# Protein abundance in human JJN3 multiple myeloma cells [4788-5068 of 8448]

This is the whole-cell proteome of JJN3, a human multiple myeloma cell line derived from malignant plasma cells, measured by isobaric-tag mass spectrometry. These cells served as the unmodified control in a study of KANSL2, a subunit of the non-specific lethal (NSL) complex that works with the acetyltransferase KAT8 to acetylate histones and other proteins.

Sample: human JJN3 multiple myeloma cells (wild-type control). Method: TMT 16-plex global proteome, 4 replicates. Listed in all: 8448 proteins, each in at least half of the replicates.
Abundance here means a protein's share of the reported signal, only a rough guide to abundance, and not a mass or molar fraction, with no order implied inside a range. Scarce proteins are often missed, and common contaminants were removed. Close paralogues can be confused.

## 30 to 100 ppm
symbol,accession
ABHD4,Q8TB40
ACSM3,Q53FZ2
AGAP3,Q96P47
AGO3/AGO4,Q9H9G7
AHRR,A9YTQ3
ALAD,P13716
ALAS1,P13196
ALG9,Q9H6U8
ANXA1,P04083
AP4B1,Q9Y6B7
AP5B1,Q2VPB7
APEX2,Q9UBZ4
APOO,Q9BUR5
ARHGAP21,Q5T5U3
ARL14EP,Q8N8R7
ARMC1,Q9NVT9
ASCC1,Q8N9N2
ASF1B,Q9NVP2
ATG16L1,Q676U5
ATG4B,Q9Y4P1
ATP5MK,Q96IX5
ATP6V0D1,P61421
ATXN3,P54252
BANP,Q8N9N5
BCL11B,Q9C0K0
BDH2,Q9BUT1
BICD1,Q96G01
BLVRA,P53004
BORCS5,Q969J3
BRAF,P15056
BRMS1,Q9HCU9
BTBD1,Q9H0C5
BTN3A2,P78410
C11orf96,Q7Z7L8
C12orf57,Q99622
C19orf25,Q9UFG5
C19orf53,Q9UNZ5
C1orf122,Q6ZSJ8
CA8,P35219
CAMLG,P49069
CASP7,P55210
CCDC117,Q8IWD4
CCDC174,Q6PII3
CCDC28A,Q8IWP9
CCS,O14618
CCZ1B/CCZ1,P86790
CENPU,Q71F23
CEP290,O15078
CEP76,Q8TAP6
CETN3,O15182
CFAP20,Q9Y6A4
CHCHD1,Q96BP2
CHID1,Q9BWS9
CLN5,O75503
CNOT4,O95628
CNPY2,F8VXJ7
COX6C,P09669
CRIP1,P50238
CSNK1A1,P48729
CSNK1G2,P78368
CXADR,P78310
CYBA,P13498
CYP20A1,Q6UW02
DAXX,Q9UER7
DHRS4,Q9BTZ2
DNAJA4,Q8WW22
DOK1,Q99704
DPY30,Q9C005
DVL2,O14641
DYNC2H1,Q8NCM8
EAF1,Q96JC9
EIF2B2,P49770
ELP6,Q0PNE2
EMC10,Q5UCC4
ERCC6L2,Q5T890
ERICH1,Q86X53
ETHE1,O95571
ETV3,P41162
ETV6,P41212
FAM76A,Q8TAV0
FAM76B,Q5HYJ3
FBRS,Q9HAH7
FBXL6,Q8N531
FBXO4,Q9UKT5
FBXW11,Q9UKB1
FLYWCH2,Q96CP2
FMN1,Q68DA7
FN3KRP,Q9HA64
FUCA1,P04066
GALM,Q96C23
GCSH,P23434
GGCX,P38435
GMFG,O60234
GNAI3,P08754
GNPNAT1,Q96EK6
HABP2,Q14520
HACD3,Q9P035
HEBP2,Q9Y5Z4
HIVEP3,Q5T1R4
HPS6,Q86YV9
HSPBAP1,Q96EW2
HVCN1,Q96D96
IFIT5,Q13325
IFRD2,Q12894
IFT74,Q96LB3
IMP4,Q96G21
ING3,Q9NXR8
IVNS1ABP,Q9Y6Y0
KANSL2,Q9H9L4
KCTD18,Q6PI47
KGD4,P82909
L1RE1,Q9UN81
LCLAT1,Q6UWP7
LDLR,P01130
LIME1,Q9H400
LLGL1,Q15334
LMAN2L,Q9H0V9
LRATD2,Q96KN1
LRCH3,Q96II8
LRRC8C,Q8TDW0
MAP3K1,Q13233
MAP3K2,Q9Y2U5
MAPKAPK3,Q16644
MAPKAPK5,Q8IW41
MED30,Q96HR3
MED7,O43513
MEMO1,Q9Y316
Mgu,P10746
MLLT10,P55197
MLST8,Q9BVC4
MMS22L,Q6ZRQ5
MOSPD2,Q8NHP6
MRPL22,Q9NWU5
MRPL48,Q96GC5
MRPL51,Q4U2R6
MRPL53,Q96EL3
MRPS2,Q9Y399
MSL2,Q9HCI7
MTMR14,Q8NCE2
MTMR2,Q13614
MTMR9,Q96QG7
MYO1B,O43795
NCBP2AS2,Q69YL0
NCF1/NCF1C/NCF1B,P14598
NDUFAF3,Q9BU61
NDUFAF7,Q7L592
NDUFB7,P17568
NEURL4,Q96JN8
NGRN,Q9NPE2
NHEJ1,Q9H9Q4
NHP2,Q9NX24
NIP7,Q9Y221
NOL3,O60936
NSA2,O95478
NUDT16,Q96DE0
NUMBL,Q9Y6R0
OMA1,Q96E52
ORC6,Q9Y5N6
OVCA2,Q8WZ82
OXNAD1,Q96HP4
P4HTM,Q9NXG6
PABIR1,Q96E09
PAFAH2,Q99487
PAK4,O96013
PBLD,P30039
PCNX3,Q9H6A9
PDRG1,Q9NUG6
PDSS2,Q86YH6
PELO,Q9BRX2
PFN2,P35080
PHACTR2,O75167
PHF5A,Q7RTV0
PIAS4,Q8N2W9
PIK3CA,P42336
PIK3CG,P48736
PITPNM1,O00562
PKMYT1,Q99640
PLXNB1,O43157
POC5,Q8NA72
POLR2H,P52434
POT1,Q9NUX5
PPCS,Q9HAB8
PPP2R5A,Q15172
PROSER1,Q86XN7
PRR14,Q9BWN1
PSMB5,P28074
PSMG3,Q9BT73
PSPH,P78330
PTPRS,Q13332
QDPR,P09417
QSER1,Q2KHR3
RAB2B,Q8WUD1
RAB9A,P51151
RAD17,O75943
RAD51AP1,Q96B01
RAP2B,P61225
RARA,P10276
RFK,Q969G6
RGPD3,A6NKT7
RMND5A,Q9H871
RNF10,Q8N5U6
RNF13,O43567
RNF5,Q99942
RPL27,P61353
RPS27/RPS27L,P42677
RRAGC,Q9HB90
SAMSN1,Q9NSI8
SCYL3,Q8IZE3
SETD7,Q8WTS6
SETMAR,Q53H47
SFMBT1,Q9UHJ3
SFXN2,Q96NB2
SGO1,Q5FBB7
SGPL1,O95470
SHMT1,P34896
SIPA1,Q96FS4
SLC12A9,Q9BXP2
SLC25A32,Q9H2D1
SLC27A1,Q6PCB7
SLC39A10,Q9ULF5
SNRPG/SNRPGP15,P62308
SNTB2,Q13425
SNX19,Q92543
SP140L,Q9H930
SP2,Q02086
SPATA20,Q8TB22
SPC25,Q9HBM1
SRGN,P10124
SRP9,P49458
STAP2,Q9UGK3
STX11,O75558
SUPT4H1,P63272
SYNJ2,O15056
TANGO6,Q9C0B7
TASP1,Q9H6P5
TBCEL,Q5QJ74
TCF3,X6REB3
TECPR1,Q7Z6L1
TECR,Q9NZ01
TENT2,Q6PIY7
TFE3,P19532
TIMM17B,O60830
TIMMDC1,Q9NPL8
TJP1,Q07157
TLE1,Q04724
TM2D3,Q9BRN9
TMEM205,Q6UW68
TNFAIP8,O95379
TOP3A,Q13472
TOPORS,Q9NS56
TOR1AIP2,Q8NFQ8
TOR3A,Q9H497
TPST2,O60704
TRA2A,Q13595
TRAF6,Q9Y4K3
TRAPPC13,A5PLN9
TRIM65,Q6PJ69
TRIP6,Q15654
TRMT12,Q53H54
TRMT13,Q9NUP7
TWF1,Q12792
TWF2,Q6IBS0
TYMP,P19971
TYW1/TYW1B,Q9NV66
UCKL1,Q9NWZ5
ULK3,Q6PHR2
VAMP7,P51809
VPS25,Q9BRG1
VPS72,Q15906
WDR13,Q9H1Z4
WDR83,Q9BRX9
WRAP53,Q9BUR4
YES1,P07947
YY2,O15391
ZFX/ZFY,P17010
ZHX1,Q9UKY1
ZNF280C,Q8ND82
ZNF316,A6NFI3
ZNF768,Q9H5H4
ZNRF2,Q8NHG8
ZYG11B,Q9C0D3